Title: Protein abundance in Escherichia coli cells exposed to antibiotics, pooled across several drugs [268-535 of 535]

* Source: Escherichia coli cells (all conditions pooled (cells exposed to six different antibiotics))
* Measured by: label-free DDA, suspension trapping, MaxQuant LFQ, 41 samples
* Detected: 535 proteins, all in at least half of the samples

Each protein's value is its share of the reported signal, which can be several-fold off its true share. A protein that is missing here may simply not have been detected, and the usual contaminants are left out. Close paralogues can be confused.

UPF0381 protein YfcZ (yfcZ): 0.037%, seen in 31 of 41; Thiol:disulfide interchange protein DsbA (dsbA): 0.036%, seen in 37 of 41; DNA topoisomerase 1 (topA): 0.036%, seen in 38 of 41; Aspartate--tRNA ligase (aspS): 0.036%, seen in 37 of 41; Xaa-Pro dipeptidase (pepQ): 0.036%, seen in 38 of 41; RNA polymerase sigma factor RpoD (rpoD): 0.036%, seen in 39 of 41; D-serine dehydratase (dsdA): 0.036%, seen in 39 of 41; Bacterial non-heme ferritin (ftnA): 0.036%, seen in 38 of 41; Iron-sulfur cluster assembly scaffold protein IscU (iscU): 0.035%, seen in 33 of 41; NADH-quinone oxidoreductase subunit C/D (nuoC): 0.035%, seen in 36 of 41; Uncharacterized protein YiaF (yiaF): 0.035%, seen in 34 of 41; Cell division protein ZapB (zapB): 0.035%, seen in 27 of 41; Aspartate-semialdehyde dehydrogenase (asd): 0.035%, seen in 34 of 41; Phosphoenolpyruvate carboxykinase (ATP) (pckA): 0.034%, seen in 32 of 41; Biosynthetic arginine decarboxylase (speA): 0.034%, seen in 35 of 41; Cell division protein DamX (damX): 0.034%, seen in 38 of 41.
DNA-binding dual transcriptional regulator OmpR (ompR): 0.034%, seen in 38 of 41; Ribonuclease E (rne): 0.034%, seen in 35 of 41; Threonine--tRNA ligase (thrS): 0.034%, seen in 38 of 41; Bifunctional purine biosynthesis protein PurH (purH): 0.033%, seen in 36 of 41; 4-hydroxy-tetrahydrodipicolinate synthase (dapA): 0.033%, seen in 36 of 41; Uracil phosphoribosyltransferase (upp): 0.033%, seen in 33 of 41; Glutamate-1-semialdehyde 2,1-aminomutase (hemL): 0.033%, seen in 35 of 41; 4-hydroxy-3-methylbut-2-en-1-yl diphosphate synthase (flavodoxin) (ispG): 0.033%, seen in 37 of 41; Spermidine/putrescine-binding periplasmic protein (potD): 0.033%, seen in 40 of 41; Arginine--tRNA ligase (argS): 0.032%, seen in 34 of 41; Negative regulator of flagellin synthesis (flgM): 0.032%, seen in 37 of 41; Periplasmic chaperone PpiD (ppiD): 0.032%, seen in 39 of 41; Long-chain fatty acid transport protein (fadL): 0.032%, seen in 36 of 41; Guanylate kinase (gmk): 0.031%, seen in 38 of 41; Tryptophan--tRNA ligase (trpS): 0.031%, seen in 36 of 41; Aminomethyltransferase (gcvT): 0.031%, seen in 34 of 41.
Serine--tRNA ligase (serS): 0.031%, seen in 38 of 41; Negative modulator of initiation of replication (seqA): 0.03%, seen in 37 of 41; NADH-quinone oxidoreductase subunit F (nuoF): 0.03%, seen in 21 of 41; Probable GTP-binding protein EngB (engB): 0.03%, seen in 31 of 41; Outer membrane protein assembly factor BamB (bamB): 0.03%, seen in 35 of 41; Thymidine phosphorylase (deoA): 0.029%, seen in 33 of 41; ATP-dependent RNA helicase RhlB (rhlB): 0.029%, seen in 37 of 41; DNA protection during starvation protein (dps): 0.029%, seen in 35 of 41; Signal recognition particle protein (ffh): 0.029%, seen in 29 of 41; dTDP-glucose 4,6-dehydratase 1 (rfbB): 0.028%, seen in 38 of 41; PTS system mannose-specific EIIAB component (manX): 0.028%, seen in 37 of 41; Multidrug efflux pump subunit AcrB (acrB): 0.028%, seen in 37 of 41; Glucans biosynthesis protein G (mdoG): 0.028%, seen in 36 of 41; Chaperone SurA (surA): 0.028%, seen in 36 of 41; Pyruvate kinase II (pykA): 0.027%, seen in 37 of 41; Outer membrane protein assembly factor BamC (bamC): 0.027%, seen in 32 of 41.
Cysteine--tRNA ligase (cysS): 0.026%, seen in 33 of 41; Integration host factor subunit alpha (ihfA): 0.026%, seen in 27 of 41; Tol-Pal system protein TolB (tolB): 0.026%, seen in 35 of 41; GTP cyclohydrolase 1 (folE): 0.026%, seen in 33 of 41; Phosphoheptose isomerase (gmhA): 0.025%, seen in 37 of 41; Molybdenum cofactor biosynthesis protein B (moaB): 0.025%, seen in 39 of 41; S-adenosylmethionine synthase (metK): 0.025%, seen in 35 of 41; RNA polymerase-binding transcription factor DksA (dksA): 0.025%, seen in 37 of 41; Delta-aminolevulinic acid dehydratase (hemB): 0.025%, seen in 40 of 41; Cytidine deaminase (cdd): 0.025%, seen in 35 of 41; Uncharacterized protein YibN (yibN): 0.024%, seen in 33 of 41; Protein HemX (hemX): 0.024%, seen in 38 of 41; Alkyl hydroperoxide reductase subunit F (ahpF): 0.024%, seen in 39 of 41; UPF0325 protein YaeH (yaeH): 0.024%, seen in 33 of 41; Trehalose-6-phosphate hydrolase (treC): 0.024%, seen in 30 of 41; Lysine--tRNA ligase (lysS): 0.024%, seen in 32 of 41.
Tryptophanase (tnaA): 0.024%, seen in 32 of 41; Probable transcriptional regulatory protein YebC (yebC): 0.024%, seen in 38 of 41; Uridylate kinase (pyrH): 0.024%, seen in 37 of 41; Intermembrane phospholipid transport system binding protein MlaC (mlaC): 0.024%, seen in 33 of 41; Iron-sulfur cluster insertion protein ErpA (erpA): 0.024%, seen in 29 of 41; Malonyl CoA-acyl carrier protein transacylase (fabD): 0.023%, seen in 32 of 41; Phosphoribosylaminoimidazole-succinocarboxamide synthase (purC): 0.023%, seen in 32 of 41; Chaperone protein Skp (skp): 0.023%, seen in 36 of 41; Biotin carboxyl carrier protein of acetyl-CoA carboxylase (accB): 0.023%, seen in 34 of 41; Outer membrane lipoprotein RcsF (rcsF): 0.023%, seen in 36 of 41; Transcriptional regulatory protein RcsB (rcsB): 0.023%, seen in 35 of 41; Iron-sulfur cluster carrier protein (mrp): 0.023%, seen in 34 of 41; Flavodoxin 1 (fldA): 0.023%, seen in 31 of 41; Histidine--tRNA ligase (hisS): 0.022%, seen in 34 of 41; NADP-dependent 3-hydroxy acid dehydrogenase YdfG (ydfG): 0.022%, seen in 34 of 41; Glyoxylate/hydroxypyruvate reductase B (ghrB): 0.021%, seen in 33 of 41.
Glutamine-binding periplasmic protein (glnH): 0.021%, seen in 35 of 41; MltA-interacting protein (mipA): 0.021%, seen in 30 of 41; Uncharacterized lipoprotein YajG (yajG): 0.021%, seen in 34 of 41; Chromosome partition protein MukB (mukB): 0.021%, seen in 31 of 41; 3,4-dihydroxy-2-butanone 4-phosphate synthase (ribB): 0.02%, seen in 35 of 41; Peroxiredoxin Bcp (bcp): 0.02%, seen in 31 of 41; UDP-N-acetylglucosamine 1-carboxyvinyltransferase (murA): 0.019%, seen in 33 of 41; Cytoskeleton protein RodZ (rodZ): 0.019%, seen in 38 of 41; Sec translocon accessory complex subunit YajC (yajC): 0.019%, seen in 34 of 41; Probable lipoprotein YiaD (yiaD): 0.019%, seen in 32 of 41; D-alanine--D-alanine ligase A (ddlA): 0.019%, seen in 32 of 41; L-cystine transporter TcyP (tcyP): 0.019%, seen in 30 of 41; Penicillin-binding protein activator LpoA (lpoA): 0.019%, seen in 32 of 41; Beta-ketoacyl-[acyl-carrier-protein] synthase III (fabH): 0.018%, seen in 30 of 41; S-ribosylhomocysteine lyase (luxS): 0.018%, seen in 27 of 41; L-serine dehydratase 1 (sdaA): 0.018%, seen in 29 of 41.
UDP-galactopyranose mutase (glf): 0.018%, seen in 33 of 41; NAD(P)H dehydrogenase (quinone) (wrbA): 0.018%, seen in 31 of 41; Probable transcriptional regulatory protein YeeN (yeeN): 0.018%, seen in 29 of 41; Serine transporter SdaC (sdaC): 0.018%, seen in 28 of 41; Fumarate hydratase class I, aerobic (fumA): 0.017%, seen in 27 of 41; Orotidine 5'-phosphate decarboxylase (pyrF): 0.017%, seen in 35 of 41; D-amino acid dehydrogenase (dadA): 0.017%, seen in 39 of 41; Protein translocase subunit SecY (secY): 0.016%, seen in 26 of 41; Transcription antitermination protein NusB (nusB): 0.016%, seen in 33 of 41; Soluble pyridine nucleotide transhydrogenase (sthA): 0.016%, seen in 26 of 41; 5'-methylthioadenosine/S-adenosylhomocysteine nucleosidase (mtnN): 0.016%, seen in 29 of 41; Ubiquinone/menaquinone biosynthesis C-methyltransferase UbiE (ubiE): 0.016%, seen in 32 of 41; Aspartate carbamoyltransferase catalytic subunit (pyrB): 0.016%, seen in 29 of 41; 3-hydroxyacyl-[acyl-carrier-protein] dehydratase FabZ (fabZ): 0.016%, seen in 26 of 41; Modulator of FtsH protease HflC (hflC): 0.016%, seen in 27 of 41; Antigen 43 (flu): 0.015%, seen in 30 of 41.
Tyrosine--tRNA ligase (tyrS): 0.015%, seen in 33 of 41; ATP-dependent Clp protease ATP-binding subunit ClpA (clpA): 0.015%, seen in 30 of 41; Glycine dehydrogenase (decarboxylating) (gcvP): 0.015%, seen in 31 of 41; Outer membrane porin F (ompF): 0.015%, seen in 31 of 41; Phosphoenolpyruvate carboxylase (ppc): 0.015%, seen in 34 of 41; Carbon storage regulator (csrA): 0.015%, seen in 25 of 41; Low-affinity inorganic phosphate transporter PitA (pitA): 0.015%, seen in 35 of 41; Periplasmic alpha-amylase (malS): 0.014%, seen in 34 of 41; Ubiquinone biosynthesis accessory factor UbiK (ubiK): 0.014%, seen in 28 of 41; Flagellin (fliC): 0.014%, seen in 24 of 41; RNA polymerase sigma factor FliA (fliA): 0.014%, seen in 37 of 41; Cytidylate kinase (cmk): 0.014%, seen in 25 of 41; Catalase-peroxidase (katG): 0.014%, seen in 29 of 41; L-threonine 3-dehydrogenase (tdh): 0.014%, seen in 29 of 41; Flagellar protein FliL (fliL): 0.014%, seen in 27 of 41; RNA chaperone ProQ (proQ): 0.014%, seen in 31 of 41.
Endoribonuclease YicC (yicC): 0.014%, seen in 35 of 41; DNA polymerase I (polA): 0.014%, seen in 32 of 41; Uncharacterized protein YjjI (yjjI): 0.014%, seen in 31 of 41; PTS system trehalose-specific EIIBC component (treB): 0.013%, seen in 26 of 41; Peptide chain release factor RF2 (prfB): 0.013%, seen in 31 of 41; NADH-quinone oxidoreductase subunit A (nuoA): 0.013%, seen in 23 of 41; ATP-dependent protease subunit HslV (hslV): 0.013%, seen in 31 of 41; Transcription elongation factor GreA (greA): 0.013%, seen in 29 of 41; Aerobic respiration control protein ArcA (arcA): 0.013%, seen in 28 of 41; Ribosomal large subunit pseudouridine synthase C (rluC): 0.013%, seen in 33 of 41; 33 kDa chaperonin (hslO): 0.013%, seen in 27 of 41; Outer membrane protein W (ompW): 0.013%, seen in 27 of 41; Protein YhgF (yhgF): 0.012%, seen in 29 of 41; tRNA (cytidine/uridine-2'-O-)-methyltransferase TrmJ (trmJ): 0.012%, seen in 29 of 41; Elongation factor P-like protein (yeiP): 0.012%, seen in 27 of 41; Acid stress protein IbaG (ibaG): 0.012%, seen in 28 of 41.
UPF0250 protein YbeD (ybeD): 0.012%, seen in 28 of 41; Protein YdgA (ydgA): 0.012%, seen in 26 of 41; Ecotin (eco): 0.012%, seen in 30 of 41; Translation initiation factor IF-1 (infA): 0.012%, seen in 26 of 41; Bifunctional glutamine synthetase adenylyltransferase/adenylyl-removing enzyme (glnE): 0.012%, seen in 27 of 41; Metalloprotease PmbA (pmbA): 0.012%, seen in 25 of 41; Maltose/maltodextrin transport system permease protein MalF (malF): 0.012%, seen in 25 of 41; Carbamoyl phosphate synthase large chain (carB): 0.012%, seen in 26 of 41; Succinate dehydrogenase iron-sulfur subunit (sdhB): 0.012%, seen in 25 of 41; Glucosamine-6-phosphate deaminase (nagB): 0.012%, seen in 27 of 41; Transcriptional repressor MprA (mprA): 0.012%, seen in 28 of 41; Type I restriction enzyme EcoKI methylase subunit (hsdM): 0.012%, seen in 31 of 41; Lipopolysaccharide export system protein LptA (lptA): 0.012%, seen in 30 of 41; NADPH:quinone oxidoreductase MdaB (mdaB): 0.012%, seen in 33 of 41; Dihydroorotase (pyrC): 0.012%, seen in 29 of 41; Probable Fe(2+)-trafficking protein (yggX): 0.011%, seen in 26 of 41.
Flagellar L-ring protein (flgH): 0.011%, seen in 32 of 41; Glutaredoxin 4 (grxD): 0.011%, seen in 25 of 41; Galactose-1-phosphate uridylyltransferase (galT): 0.011%, seen in 29 of 41; Molybdopterin molybdenumtransferase (moeA): 0.011%, seen in 26 of 41; Chaperone protein DnaJ (dnaJ): 0.011%, seen in 29 of 41; Intermembrane phospholipid transport system binding protein MlaD (mlaD): 0.011%, seen in 26 of 41; Cytochrome bd-I ubiquinol oxidase subunit 1 (cydA): 0.011%, seen in 24 of 41; Exoribonuclease 2 (rnb): 0.011%, seen in 29 of 41; PhoH-like protein (ybeZ): 0.011%, seen in 29 of 41; UTP--glucose-1-phosphate uridylyltransferase (galF): 0.011%, seen in 30 of 41; RNA polymerase-associated protein RapA (rapA): 0.011%, seen in 30 of 41; Aspartate 1-decarboxylase (panD): 0.011%, seen in 28 of 41; Phosphoribosylamine--glycine ligase (purD): 0.011%, seen in 29 of 41; Protein translocase subunit SecF (secF): 0.011%, seen in 25 of 41; Maltodextrin glucosidase (malZ): 0.01%, seen in 31 of 41; D-methionine-binding lipoprotein MetQ (metQ): 0.01%, seen in 32 of 41.
NADH-quinone oxidoreductase subunit B (nuoB): 0.01%, seen in 29 of 41; Oxygen-insensitive NADPH nitroreductase (nfsA): 0.01%, seen in 29 of 41; Ribosomal RNA small subunit methyltransferase C (rsmC): 0.01%, seen in 29 of 41; Signal recognition particle receptor FtsY (ftsY): 0.01%, seen in 27 of 41; Purine nucleoside phosphoramidase (hinT): 0.01%, seen in 30 of 41; Beta-1,6-galactofuranosyltransferase WbbI (wbbI): 0.0097%, seen in 25 of 41; DNA-binding protein StpA (stpA): 0.0097%, seen in 26 of 41; Adenine phosphoribosyltransferase (apt): 0.0095%, seen in 24 of 41; Flagellar hook protein FlgE (flgE): 0.0095%, seen in 33 of 41; Stringent starvation protein A (sspA): 0.0095%, seen in 26 of 41; Phosphoserine aminotransferase (serC): 0.0094%, seen in 27 of 41; Murein hydrolase activator NlpD (nlpD): 0.0093%, seen in 28 of 41; Ferric uptake regulation protein (fur): 0.009%, seen in 27 of 41; Methylglyoxal reductase DkgB (dkgB): 0.009%, seen in 21 of 41; Anaerobic glycerol-3-phosphate dehydrogenase subunit A (glpA): 0.0089%, seen in 31 of 41; Glycerol-3-phosphate acyltransferase (plsB): 0.0089%, seen in 27 of 41.
GTPase Der (der): 0.0088%, seen in 25 of 41; Spermidine/putrescine import ATP-binding protein PotA (potA): 0.0084%, seen in 29 of 41; Tol-Pal system protein TolQ (tolQ): 0.0084%, seen in 35 of 41; Regulator of ribonuclease activity A (rraA): 0.0083%, seen in 23 of 41; NH(3)-dependent NAD(+) synthetase (nadE): 0.0083%, seen in 29 of 41; Endolytic peptidoglycan transglycosylase RlpA (rlpA): 0.0081%, seen in 31 of 41; 6-phospho-beta-glucosidase BglA (bglA): 0.008%, seen in 28 of 41; Probable pyruvate-flavodoxin oxidoreductase (ydbK): 0.008%, seen in 23 of 41; Ribosome maturation factor RimM (rimM): 0.008%, seen in 25 of 41; Oligopeptidase A (prlC): 0.0079%, seen in 25 of 41; Ferrichrome outer membrane transporter/phage receptor (fhuA): 0.0078%, seen in 24 of 41; Oligoribonuclease (orn): 0.0075%, seen in 31 of 41; 3-deoxy-manno-octulosonate cytidylyltransferase (kdsB): 0.0075%, seen in 29 of 41; 4-hydroxy-tetrahydrodipicolinate reductase (dapB): 0.0074%, seen in 28 of 41; Vitamin B12 transporter BtuB (btuB): 0.0073%, seen in 25 of 41; Pyridoxine 5'-phosphate synthase (pdxJ): 0.0073%, seen in 27 of 41.
Peptide methionine sulfoxide reductase MsrB (msrB): 0.0073%, seen in 32 of 41; Chaperone protein HscA (hscA): 0.0072%, seen in 24 of 41; Nitrogen regulatory protein (ptsN): 0.0072%, seen in 21 of 41; Ribonuclease PH (rph): 0.0072%, seen in 23 of 41; Fe(3+) dicitrate transport protein FecA (fecA): 0.0071%, seen in 27 of 41; L-cystine-binding protein TcyJ (tcyJ): 0.007%, seen in 26 of 41; Signal peptidase I (lepB): 0.0069%, seen in 29 of 41; Mannose-6-phosphate isomerase (manA): 0.0069%, seen in 22 of 41; Glycerol dehydrogenase (gldA): 0.0067%, seen in 29 of 41; 2Fe-2S ferredoxin (fdx): 0.0066%, seen in 25 of 41; NADH-quinone oxidoreductase subunit I (nuoI): 0.0065%, seen in 22 of 41; Uncharacterized protein YggE (yggE): 0.0065%, seen in 25 of 41; Molybdopterin adenylyltransferase (mog): 0.0064%, seen in 28 of 41; Flagellar motor switch protein FliN (fliN): 0.0063%, seen in 22 of 41; Nitrogen regulatory protein P-II 1 (glnB): 0.0062%, seen in 25 of 41; DNA-binding protein Fis (fis): 0.0061%, seen in 26 of 41.
Sugar phosphatase YidA (yidA): 0.006%, seen in 25 of 41; 6-phosphogluconolactonase (pgl): 0.006%, seen in 27 of 41; Formate dehydrogenase-O iron-sulfur subunit (fdoH): 0.006%, seen in 23 of 41; Shikimate kinase 1 (aroK): 0.006%, seen in 24 of 41; D-tagatose-1,6-bisphosphate aldolase subunit GatY (gatY): 0.006%, seen in 29 of 41; Uncharacterized tRNA/rRNA methyltransferase YfiF (yfiF): 0.0058%, seen in 27 of 41; Chaperedoxin (cnoX): 0.0058%, seen in 21 of 41; Fumarate reductase subunit C (frdC): 0.0058%, seen in 28 of 41; L-serine dehydratase 2 (sdaB): 0.0058%, seen in 21 of 41; Amidophosphoribosyltransferase (purF): 0.0058%, seen in 22 of 41; Universal stress protein E (uspE): 0.0056%, seen in 26 of 41; UPF0304 protein YfbU (yfbU): 0.0056%, seen in 23 of 41; NAD-dependent malic enzyme (maeA): 0.0055%, seen in 25 of 41; Hypoxanthine phosphoribosyltransferase (hpt): 0.0054%, seen in 22 of 41; Putative reactive intermediate deaminase TdcF (tdcF): 0.0054%, seen in 24 of 41; Beta sliding clamp (dnaN): 0.0054%, seen in 23 of 41.
3-methyl-2-oxobutanoate hydroxymethyltransferase (panB): 0.0053%, seen in 23 of 41; Universal stress protein A (uspA): 0.0052%, seen in 22 of 41; S-(hydroxymethyl)glutathione dehydrogenase (frmA): 0.0052%, seen in 25 of 41; Protein YjdM (yjdM): 0.0051%, seen in 21 of 41; Outer membrane lipoprotein DolP (dolP): 0.0051%, seen in 24 of 41; Nucleoside permease NupC (nupC): 0.0049%, seen in 21 of 41; Phage shock protein A (pspA): 0.0049%, seen in 22 of 41; NADP-dependent malic enzyme (maeB): 0.0049%, seen in 24 of 41; NAD(P)H-flavin reductase (fre): 0.0049%, seen in 23 of 41; Dihydroneopterin triphosphate 2'-epimerase (folX): 0.0048%, seen in 24 of 41; Peptidyl-prolyl cis-trans isomerase C (ppiC): 0.0048%, seen in 23 of 41; Glutamine transport system permease protein GlnP (glnP): 0.0047%, seen in 22 of 41; ATP-dependent RNA helicase SrmB (srmB): 0.0047%, seen in 23 of 41; Ribosomal RNA small subunit methyltransferase A (rsmA): 0.0046%, seen in 22 of 41; Transcriptional regulatory protein CpxR (cpxR): 0.0046%, seen in 23 of 41; SsrA-binding protein (smpB): 0.0045%, seen in 23 of 41.
Dye-decolorizing peroxidase YfeX (yfeX): 0.0044%, seen in 25 of 41; Isoaspartyl dipeptidase (iadA): 0.0043%, seen in 21 of 41; Iron-binding protein IscA (iscA): 0.0042%, seen in 23 of 41; Probable quinol monooxygenase YgiN (ygiN): 0.0042%, seen in 21 of 41; GTP cyclohydrolase-2 (ribA): 0.0038%, seen in 21 of 41; Dual-specificity RNA methyltransferase RlmN (rlmN): 0.0038%, seen in 23 of 41; GMP reductase (guaC): 0.0038%, seen in 26 of 41; Pyrroline-5-carboxylate reductase (proC): 0.0036%, seen in 23 of 41; Coenzyme A biosynthesis bifunctional protein CoaBC (coaBC): 0.0029%, seen in 21 of 41; UDP-N-acetylmuramate--L-alanyl-gamma-D-glutamyl-meso-2,6-diaminoheptandioate ligase (mpl): 0.0021%, seen in 22 of 41; Oxidoreductase UcpA (ucpA): 0.0019%, seen in 23 of 41; dITP/XTP pyrophosphatase (rdgB): 0.0015%, seen in 21 of 41.